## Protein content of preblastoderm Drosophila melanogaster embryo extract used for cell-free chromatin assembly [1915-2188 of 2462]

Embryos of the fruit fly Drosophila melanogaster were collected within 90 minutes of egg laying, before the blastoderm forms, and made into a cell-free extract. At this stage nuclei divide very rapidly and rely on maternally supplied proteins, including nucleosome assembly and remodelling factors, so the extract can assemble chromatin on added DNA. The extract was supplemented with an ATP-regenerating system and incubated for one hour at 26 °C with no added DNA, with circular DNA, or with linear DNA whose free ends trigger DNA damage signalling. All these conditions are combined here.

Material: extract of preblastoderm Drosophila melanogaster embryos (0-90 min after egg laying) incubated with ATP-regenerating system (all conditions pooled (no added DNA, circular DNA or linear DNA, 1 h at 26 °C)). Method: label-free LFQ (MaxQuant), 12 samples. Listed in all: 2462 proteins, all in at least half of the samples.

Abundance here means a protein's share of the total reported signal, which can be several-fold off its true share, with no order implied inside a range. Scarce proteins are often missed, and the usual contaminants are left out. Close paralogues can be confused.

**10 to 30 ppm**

| Gene | Protein name |
| --- | --- |
| Aasdh | Beta-alanine-activating enzyme |
| Ack | Activated Cdc42 kinase Ack |
| AhcyL1 | Adenosylhomocysteinase-like 1 |
| Ak6 | Adenylate kinase isoenzyme 6 homolog |
| AMPdeam-PC |  |
| APC10 | Anaphase-promoting complex subunit 10 |
| Arc1 | Activity-regulated cytoskeleton associated protein 1 |
| Arl1 | ADP-ribosylation factor-like protein 1 |
| Art7 | Protein arginine N-methyltransferase 7 |
| bin3 | 7SK snRNA methylphosphate capping enzyme bin3 |
| bsf-PA |  |
| Cap-G-PF |  |
| Cdc5-PB |  |
| Cdc6-PA |  |
| cer-PA |  |
| CG10333-PA |  |
| CG10433-PB |  |
| CG11070-PA |  |
| CG11396-PA |  |
| CG11399-PB |  |
| CG11839-PB |  |
| CG12084 | Protein zer-1 homolog |
| CG12795-PB |  |
| CG14641-PA |  |
| CG14834-PA |  |
| CG1513-PA |  |
| CG15387-PB |  |
| CG15443-PB |  |
| CG17249-PA |  |
| CG17260-PC |  |
| CG17598-PB |  |
| CG18596-PA |  |
| CG1902-PC |  |
| CG1951-PA |  |
| CG2701-PA |  |
| CG2818-PA |  |
| CG30392-PB |  |
| CG31126-PA |  |
| CG31548-PA |  |
| CG31855-PB |  |
| CG31957 | Probable RNA-binding protein EIF1AD |
| CG3542-PA |  |
| CG4098-PA |  |
| CG5521 | Probable Rho GTPase-activating protein CG5521 |
| CG5745-PA |  |
| CG5776-PB |  |
| CG6613-PA |  |
| CG6758-PA |  |
| CG7430-PB |  |
| CG7920-PC |  |
| CG8336-PD |  |
| CG8435-PA |  |
| CG8613-PA |  |
| CG9356-PB |  |
| CG9641-PB |  |
| CHMP2B-PA |  |
| Cog3 | Conserved oligomeric Golgi complex subunit 3 |
| Cog6 | Conserved oligomeric Golgi complex subunit 6 |
| Cp38 | Chorion protein S38 |
| cutlet | Chromosome transmission fidelity protein 18 homolog |
| D1 | Chromosomal protein D1 |
| dec | Defective chorion protein, FC125 isoform |
| Dim1-PA |  |
| dnk | Deoxynucleoside kinase |
| dop-PB |  |
| eco | N-acetyltransferase eco |
| Ercc1-PA |  |
| Fancd2 | Fanconi anemia group D2 protein homolog |
| FBpp0072100 |  |
| FBpp0311334 |  |
| Fit2-PA |  |
| fs(1)M3-PA |  |
| fs(1)Ya | Mitosis initiation protein fs(1)Ya |
| Fsn | F-box/SPRY domain-containing protein 1 |
| GCC88-PA |  |
| Gug-PA |  |
| Idgf6 | Imaginal disk growth factor 6 |
| Idh3a | Probable isocitrate dehydrogenase [NAD] subunit alpha, mitochondrial |
| inc-PD |  |
| IntS3 | Integrator complex subunit 3 |
| Iru | E3 ubiquitin-protein ligase Iruka |
| Jabba-PD |  |
| Kat60-PB |  |
| kraken | Probable serine hydrolase |
| Ku80-PA |  |
| l(1)G0004 | RNA-binding protein pno1 |
| l(2)k10201 | Protein lethal(2)k10201 |
| l(3)04053-PA |  |
| l(3)72Dn-PA |  |
| Lrr47-PB |  |
| Lsp2 | Larval serum protein 2 |
| Marf1-PE |  |
| mdlc-PA |  |
| Med-PC |  |
| MED11 | Mediator of RNA polymerase II transcription subunit 11 |
| MED20 | Mediator of RNA polymerase II transcription subunit 20 |
| MED23 | Mediator of RNA polymerase II transcription subunit 23 |
| MED27 | Mediator of RNA polymerase II transcription subunit 27 |
| Mettl5 | rRNA N(6)-adenosine-methyltransferase Mettl5 |
| Msp300-PG |  |
| mus201-PD |  |
| Mvb12-PD |  |
| ncm | Pre-mRNA-splicing factor CWC22 homolog |
| Ndf | Cytokine-like nuclear factor N-PAC |
| Noa36 | Zinc finger protein 330 homolog |
| Ns3 | Large subunit GTPase 1 homolog |
| Ntan1-PD |  |
| Obp56a | General odorant-binding protein 56a |
| Orc2 | Origin recognition complex subunit 2 |
| Orc3-PB |  |
| Ote | Otefin |
| Pabp2 | Polyadenylate-binding protein 2 |
| Phf5a | PHD finger-like domain-containing protein 5A |
| Poc1 | POC1 centriolar protein homolog |
| porin | Voltage-dependent anion-selective channel |
| PPO1-PA |  |
| Psf2 | Probable DNA replication complex GINS protein PSF2 |
| Rab3-GAP | Rab3 GTPase-activating protein non-catalytic subunit |
| Rab32-PC |  |
| Rab3GAP1 | Rab3 GTPase-activating protein catalytic subunit |
| RAF2-PC |  |
| RagA-B-PA |  |
| Rai1 | Decapping and exoribonuclease protein Rai1 |
| rdog-PB |  |
| ref(2)P | Protein ref(2)P |
| Rfk | Putative riboflavin kinase |
| rg | Neurobeachin |
| RpL37-1 | Large ribosomal subunit protein eL37A |
| RpL37A | Large ribosomal subunit protein eL43 |
| RpS5a | Small ribosomal subunit protein uS7A |
| Rrp1 | Recombination repair protein 1 |
| Saf-B-PB |  |
| SCAR-PA |  |
| Scsalpha1 | Succinate--CoA ligase [ADP/GDP-forming] subunit alpha, mitochondrial |
| Sec15 | Exocyst complex component 6 |
| Sec6 | Exocyst complex component 3 |
| Sf3a2-PA |  |
| sgl | UDP-glucose 6-dehydrogenase |
| simj-PC |  |
| Sld5-PA |  |
| Slh | Protein sly1 homolog |
| Spn27A | Serine protease inhibitor 27A |
| Stam-PA |  |
| Strip-PC |  |
| Su(var)3-3 | Possible lysine-specific histone demethylase 1 |
| Taf6 | Transcription initiation factor TFIID subunit 6 |
| Tak1 | Mitogen-activated protein kinase kinase kinase 7 |
| TfIIEalpha-PA |  |
| thoc5 | THO complex subunit 5 |
| thoc6 | THO complex subunit 6 |
| Tim8 | Mitochondrial import inner membrane translocase subunit Tim8 |
| tun | Protein N-terminal glutamine amidohydrolase |
| twe | Cdc25-like protein phosphatase twine |
| U4-U6-60K-PA |  |
| Ubc2 | Ubiquitin-conjugating enzyme E2-24 kDa |
| uri | Unconventional prefoldin RPB5 interactor-like protein |
| Vps51 | Vacuolar protein sorting-associated protein 51 homolog |
| wap-PD |  |
| Wdr62-PB |  |
| xmas-2-PA |  |
| Xpd-PA |  |

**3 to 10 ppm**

| Gene | Protein |
| --- | --- |
| Ada | Adenosine deaminase-like protein |
| Ank-PE |  |
| Atg3-PA |  |
| bgm | Very long-chain-fatty-acid--CoA ligase bubblegum |
| bs | Serum response factor homolog |
| bun | Protein bunched, class 2/F/G isoform |
| car | Vacuolar protein sorting-associated protein 33A |
| Cbl-PB |  |
| Cdc42 | Cdc42 homolog |
| Cdk8 | Cyclin-dependent kinase 8 |
| CG10214 | Probable oligoribonuclease |
| CG10341 | H/ACA ribonucleoprotein complex non-core subunit NAF1 |
| CG10898-PA |  |
| CG10932-PB |  |
| CG11109-PA |  |
| CG11674-PA |  |
| CG11710-PA |  |
| CG12267-PB |  |
| CG12883-PA |  |
| CG13175-PA |  |
| CG13397-PB |  |
| CG15099 | Protein DOP1 homolog |
| CG15440-PA |  |
| CG2147-PA |  |
| CG31251-PA |  |
| CG3397-PA |  |
| CG3402-PA |  |
| CG34039-PB |  |
| CG34125-PA |  |
| CG3744-PF |  |
| CG4572-PD |  |
| CG5641 | Interleukin enhancer-binding factor 2 homolog |
| CG5902 | Uncharacterized protein CG5902 |
| CG6136 | Copper homeostasis protein cutC homolog |
| CG6178-PA |  |
| CG6567-PB |  |
| CG6983-PB |  |
| CG7154-PA |  |
| CG7668-PC |  |
| CG7694 | E3 ubiquitin-protein ligase RNF181 homolog |
| CG7956-PD |  |
| CG8578-PC |  |
| CG8677-PC |  |
| CG9667-PB |  |
| CG9917-PB |  |
| Cnot4-PL |  |
| Cog4 | Conserved oligomeric Golgi complex subunit 4 |
| dco | Discs overgrown protein kinase |
| dia | Protein diaphanous |
| dlt | Protein disks lost |
| elg1 | Enhanced level of genomic instability 1 |
| FAM21 | WASH complex subunit 2 |
| fbl-PF |  |
| FBpp0311779 |  |
| fidipidine-PA |  |
| fs(2)ltoPP43-PB |  |
| GckIII-PA |  |
| Gmap-PC |  |
| grp | Serine/threonine-protein kinase grp |
| Hip1-PB |  |
| Ilk-PA |  |
| Incenp-PB |  |
| Kap-alpha1-PA |  |
| kto | Mediator of RNA polymerase II transcription subunit 12 |
| lsn-PA |  |
| Mad | Protein mothers against dpp |
| Madm | Nuclear receptor-binding protein homolog |
| Marcal1 | SWI/SNF-related matrix-associated actin-dependent regulator of chromatin subfamily A-like protein 1 |
| Mecr | Enoyl-[acyl-carrier-protein] reductase, mitochondrial |
| MED28 | Mediator of RNA polymerase II transcription subunit 28 |
| MED8 | Mediator of RNA polymerase II transcription subunit 8 |
| Mhc | Myosin heavy chain, muscle |
| mon2 | Protein MON2 homolog |
| Mps1-PA |  |
| Mtl-PA |  |
| mus301 | Helicase POLQ-like |
| mv | Lysosomal-trafficking regulator |
| nec-PA |  |
| NiPp1-PA |  |
| Nmd3-PA |  |
| Nmnat | Nicotinamide-nucleotide adenylyltransferase |
| Nprl3 | GATOR complex protein NPRL3 |
| Ocrl-PB |  |
| Orc1 | Origin recognition complex subunit 1 |
| Orc4-PA |  |
| Parp | Poly [ADP-ribose] polymerase |
| parvin-PB |  |
| pasha-PC |  |
| Polr2L | DNA-directed RNA polymerases I, II, and III subunit RPABC5 |
| Polr3B | DNA-directed RNA polymerase III subunit RPC2 |
| r2d2-PC |  |
| Rab35-PC |  |
| Rad17-PA |  |
| Sas-4-PA |  |
| sau | Golgi phosphoprotein 3 homolog sauron |
| ScsbetaA-PH |  |
| Sf3b6 | Splicing factor 3B subunit 6 |
| skd | Mediator of RNA polymerase II transcription subunit 13 |
| Slu7 | Pre-mRNA-splicing factor Slu7 |
| Smu1-PC |  |
| Snp | 3'-5' exonuclease Snipper |
| snRNP-U1-70K | U1 small nuclear ribonucleoprotein 70 kDa |
| SoYb | Putative ATP-dependent RNA helicase SoYb |
| Spx-PA |  |
| sti-PA |  |
| Tina-1 | Troponin C-akin-1 protein |
| TTLL4A-PF |  |
| Ulp1-PA |  |
| Vps24-PB |  |
| Wdr92-PA |  |
| Wee1 | Wee1-like protein kinase |
| Wnk | Serine/threonine-protein kinase Wnk |
| yem | yemanuclein |